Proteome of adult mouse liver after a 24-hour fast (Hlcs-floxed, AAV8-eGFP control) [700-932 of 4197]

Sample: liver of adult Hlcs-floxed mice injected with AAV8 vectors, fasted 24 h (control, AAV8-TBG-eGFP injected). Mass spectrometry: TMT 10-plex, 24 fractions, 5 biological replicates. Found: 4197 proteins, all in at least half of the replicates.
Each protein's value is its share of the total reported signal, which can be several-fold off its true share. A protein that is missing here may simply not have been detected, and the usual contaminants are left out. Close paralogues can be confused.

| gene | accession | share (%) |
| --- | --- | --- |
| Lasp1 | Q61792 | 0.034 |
| Psmd13 | Q9WVJ2 | 0.034 |
| Pctp | NP_032822.2 | 0.034 |
| Taco1 | Q8K0Z7 | 0.034 |
| Ssb | P32067 | 0.034 |
| Cyp2d26 | Q8CIM7 | 0.034 |
| Ndufa10 | Q99LC3 | 0.034 |
| Acy3 | Q91XE4 | 0.034 |
| Ppcs | Q8VDG5 | 0.034 |
| Hnrnpc | Q9Z204 | 0.034 |
| Sacm1l | NP_001344414.1 | 0.034 |
| Apoc1 | P34928 | 0.034 |
| Ugt2b36 | NP_001025038.1 | 0.034 |
| Psap | Q61207 | 0.034 |
| Eif2s1 | Q6ZWX6 | 0.034 |
| Pfas | Q5SUR0 | 0.034 |
| Bbox1 | Q924Y0 | 0.034 |
| Strap | Q9Z1Z2 | 0.034 |
| Vdac2 | Q60930 | 0.034 |
| Fam162a | Q9D6U8 | 0.033 |
| Arpc2 | XP_030099351.1 | 0.033 |
| Farsb | Q9WUA2 | 0.033 |
| Pcbp1 | P60335 | 0.033 |
| XP_006510841.1 | XP_006510841.1 | 0.033 |
| Fkbp3 | Q62446 | 0.033 |
| Pnpt1 | Q8K1R3 | 0.033 |
| Srp54 | P14576 | 0.033 |
| Cisd1 | Q91WS0 | 0.033 |
| Pmm2 | Q9Z2M7 | 0.033 |
| Tmt1b | Q9DD20 | 0.033 |
| Gda | Q9R111 | 0.033 |
| Echdc3 | Q9D7J9 | 0.033 |
| Sarnp | Q9D1J3 | 0.033 |
| Nipsnap3b | Q9CQE1 | 0.033 |
| Aox1 | O54754 | 0.033 |
| Pmpca | Q9DC61 | 0.033 |
| Copb1 | Q9JIF7 | 0.033 |
| Mavs | Q8VCF0 | 0.033 |
| XP_006507967.1 | XP_006507967.1 | 0.033 |
| Psmd12 | Q9D8W5 | 0.033 |
| Sts | P50427 | 0.033 |
| Apmap | Q9D7N9 | 0.032 |
| Copg1 | Q9QZE5 | 0.032 |
| Cox6c | Q9CPQ1 | 0.032 |
| Psmd1 | Q3TXS7 | 0.032 |
| Paics | Q9DCL9 | 0.032 |
| Acss2 | Q9QXG4 | 0.032 |
| XP_006497708.1 | XP_006497708.1 | 0.032 |
| Sec63 | Q8VHE0 | 0.032 |
| Vwa5a | Q99KC8 | 0.032 |
| Hsd17b11 | Q9EQ06 | 0.032 |
| Glrx3 | Q9CQM9 | 0.032 |
| Gne | Q91WG8 | 0.032 |
| Ranbp1 | P34022 | 0.032 |
| Actn4 | P57780 | 0.032 |
| Lrrfip1 | Q3UZ39 | 0.032 |
| Aadat | Q9WVM8 | 0.032 |
| Fam136a | Q9CR98 | 0.032 |
| Cyp2a12 | P56593 | 0.032 |
| Sec61a1 | P61620 | 0.032 |
| Dnaja2 | Q9QYJ0 | 0.032 |
| Hnrnpa3 | Q8BG05 | 0.032 |
| Aspdh | Q9DCQ2 | 0.032 |
| A1cf | Q5YD48 | 0.032 |
| Itih1 | Q61702 | 0.032 |
| Abhd14b | NP_083907.3 | 0.032 |
| Ddi2 | A2ADY9 | 0.032 |
| Plin3 | Q9DBG5 | 0.032 |
| Ndufs8 | Q8K3J1 | 0.032 |
| Hao1 | Q9WU19 | 0.032 |
| L2hgdh | Q91YP0 | 0.032 |
| Gsta4 | P24472 | 0.031 |
| Mat2a | Q3THS6 | 0.031 |
| Coa7 | Q921H9 | 0.031 |
| Ctnna1 | P26231 | 0.031 |
| Cotl1 | Q9CQI6 | 0.031 |
| XP_006518566.1 | XP_006518566.1 | 0.031 |
| Ces2c | Q91WG0 | 0.031 |
| Ptbp1 | P17225 | 0.031 |
| Pura | P42669 | 0.031 |
| XP_011238302.1 | XP_011238302.1 | 0.031 |
| Mydgf | Q9CPT4 | 0.031 |
| Prrc1 | Q3UPH1 | 0.031 |
| Cyp7b1 | Q60991 | 0.031 |
| Hars1 | Q61035 | 0.031 |
| Kyat3 | Q71RI9 | 0.031 |
| Ces3b | Q8VCU1 | 0.031 |
| Cfi | Q61129 | 0.031 |
| Reep6 | Q9JM62 | 0.031 |
| Afg3l2 | Q8JZQ2 | 0.031 |
| Ndufv2 | Q9D6J6 | 0.031 |
| RTRAF | Q9CQE8 | 0.031 |
| Xpnpep1 | Q6P1B1 | 0.031 |
| Eif3b | Q8JZQ9 | 0.031 |
| Chordc1 | Q9D1P4 | 0.031 |
| Nit1 | Q8VDK1 | 0.03 |
| Pals2 | XP_030111375.1 | 0.03 |
| Erp29 | P57759 | 0.03 |
| XP_036017339.1 | XP_036017339.1 | 0.03 |
| Optn | Q8K3K8 | 0.03 |
| Cyp2a5 | NP_031838.2 | 0.03 |
| Eif3g | Q9Z1D1 | 0.03 |
| Pycr3 | Q9DCC4 | 0.03 |
| Pnpo | Q91XF0 | 0.03 |
| Ndufs4 | Q9CXZ1 | 0.03 |
| Wdr1 | O88342 | 0.03 |
| Czib | Q8BHG2 | 0.03 |
| Asph | Q8BSY0 | 0.03 |
| Ddc | XP_036012174.1 | 0.03 |
| Vapb | NP_062780.2 | 0.03 |
| Cbr4 | Q91VT4 | 0.03 |
| Ttpa | Q8BWP5 | 0.03 |
| Rpl31 | P62900 | 0.03 |
| Cct3 | P80318 | 0.03 |
| Ethe1 | Q9DCM0 | 0.029 |
| Arpc4 | P59999 | 0.029 |
| Psmd3 | P14685 | 0.029 |
| Serpinf2 | Q61247 | 0.029 |
| Hrg | Q9ESB3 | 0.029 |
| XP_011238380.1 | XP_011238380.1 | 0.029 |
| Actr3 | Q99JY9 | 0.029 |
| Dnajb11 | Q99KV1 | 0.029 |
| Rab10 | P61027 | 0.029 |
| Rbp4 | Q00724 | 0.029 |
| XP_006511819.1 | XP_006511819.1 | 0.029 |
| Mars1 | Q68FL6 | 0.029 |
| Isoc2a | P85094 | 0.029 |
| Idh3b | NP_570954.1 | 0.029 |
| C8b | Q8BH35 | 0.029 |
| Clic4 | Q9QYB1 | 0.029 |
| XP_036013850.1 | XP_036013850.1 | 0.029 |
| Tecr | Q9CY27 | 0.029 |
| Aadac | Q99PG0 | 0.029 |
| Prdx4 | O08807 | 0.029 |
| Atp6v1e1 | P50518 | 0.028 |
| Ezr | P26040 | 0.028 |
| Hsd17b8 | P50171 | 0.028 |
| Lamp2 | P17047 | 0.028 |
| Acbd5 | NP_001342566.1 | 0.028 |
| XP_006530140.1 | XP_006530140.1 | 0.028 |
| Cyb5a | P56395 | 0.028 |
| Cyp2d22 | NP_001156944.1 | 0.028 |
| Sf3a1 | Q8K4Z5 | 0.028 |
| Urod | P70697 | 0.028 |
| Caprin1 | Q60865 | 0.028 |
| Cacybp | Q9CXW3 | 0.028 |
| Pitrm1 | Q8K411 | 0.028 |
| Capn1 | O35350 | 0.028 |
| Rpl27 | P61358 | 0.028 |
| Rexo2 | Q9D8S4 | 0.028 |
| Chmp3 | Q9CQ10 | 0.028 |
| XP_006514092.1 | XP_006514092.1 | 0.028 |
| Pdlim1 | O70400 | 0.028 |
| Fdx1 | P46656 | 0.028 |
| Rars1 | Q9D0I9 | 0.028 |
| Nploc4 | P60670 | 0.028 |
| Akr1b1 | P45376 | 0.028 |
| Psmd6 | Q99JI4 | 0.028 |
| Pafah1b1 | P63005 | 0.028 |
| Ywhaq | P68254 | 0.028 |
| Atp5pf | P97450 | 0.027 |
| XP_006529806.2 | XP_006529806.2 | 0.027 |
| Mesd | Q9ERE7 | 0.027 |
| Pcmt1 | P23506 | 0.027 |
| Inhca | Q9DBD0 | 0.027 |
| Elob | P62869 | 0.027 |
| Ca1 | P13634 | 0.027 |
| Sephs2 | P97364 | 0.027 |
| Akr1e2 | Q9DCT1 | 0.027 |
| Ptgr2 | Q8VDQ1 | 0.027 |
| Anxa3 | XP_036020637.1 | 0.027 |
| XP_006502996.1 | XP_006502996.1 | 0.027 |
| Psmd9 | Q9CR00 | 0.027 |
| Abcb11 | Q9QY30 | 0.027 |
| Rpl26 | P61255 | 0.027 |
| Dnm1l | Q8K1M6 | 0.027 |
| Btf3 | Q64152 | 0.027 |
| Adss2 | P46664 | 0.027 |
| XP_036012346.1 | XP_036012346.1 | 0.027 |
| NP_001366434.1 | NP_001366434.1 | 0.027 |
| XP_006501809.1 | XP_006501809.1 | 0.027 |
| Cavin2 | Q63918 | 0.027 |
| Rps14 | P62264 | 0.027 |
| COX2 | YP_001686701.1 | 0.027 |
| Txn | P10639 | 0.027 |
| Apoa5 | Q8C7G5 | 0.027 |
| Nucks1 | Q80XU3 | 0.027 |
| Tat | Q8QZR1 | 0.027 |
| Cdc42 | P60766 | 0.027 |
| Samhd1 | Q60710 | 0.026 |
| XP_006515962.1 | XP_006515962.1 | 0.026 |
| Ruvbl1 | P60122 | 0.026 |
| Arf1 | P84078 | 0.026 |
| Rpl36 | P47964 | 0.026 |
| Acad11 | Q80XL6 | 0.026 |
| Prkar2a | NP_032950.1 | 0.026 |
| XP_030101346.1 | XP_030101346.1 | 0.026 |
| Mocs1 | Q5RKZ7 | 0.026 |
| Acad8 | Q9D7B6 | 0.026 |
| Sf3b3 | Q921M3 | 0.026 |
| XP_006516545.1 | XP_006516545.1 | 0.026 |
| Hp1bp3 | Q3TEA8 | 0.026 |
| Fabp4 | P04117 | 0.026 |
| Mtarc1 | Q9CW42 | 0.026 |
| Ndufb10 | Q9DCS9 | 0.026 |
| Coasy | Q9DBL7 | 0.026 |
| Prodh2 | Q8VCZ9 | 0.026 |
| Eif3h | Q91WK2 | 0.026 |
| NP_001344457.1 | NP_001344457.1 | 0.026 |
| Gckr | Q91X44 | 0.026 |
| C8a | Q8K182 | 0.026 |
| Gcn1 | E9PVA8 | 0.026 |
| Psmc6 | P62334 | 0.026 |
| Erp44 | Q9D1Q6 | 0.026 |
| Clec4f | P70194 | 0.026 |
| Blmh | Q8R016 | 0.026 |
| Isoc1 | Q91V64 | 0.025 |
| Cyp4a10 | O88833 | 0.025 |
| Cyp2j5 | O54749 | 0.025 |
| Dbi | NP_001033088.1 | 0.025 |
| Ppm1g | Q61074 | 0.025 |
| Afm | O89020 | 0.025 |
| Kif5b | Q61768 | 0.025 |
| Hprt1 | P00493 | 0.025 |
| Agxt | O35423 | 0.025 |
| Rab6a | P35279 | 0.025 |
| Nmt1 | O70310 | 0.025 |
| Lrpap1 | P55302 | 0.025 |
| Edf1 | Q9JMG1 | 0.025 |
| Rpl36a | P83882 | 0.025 |
| Pdap1 | Q3UHX2 | 0.025 |
| Ugt3a2 | Q8JZZ0 | 0.025 |
| Ccdc25 | Q78PG9 | 0.025 |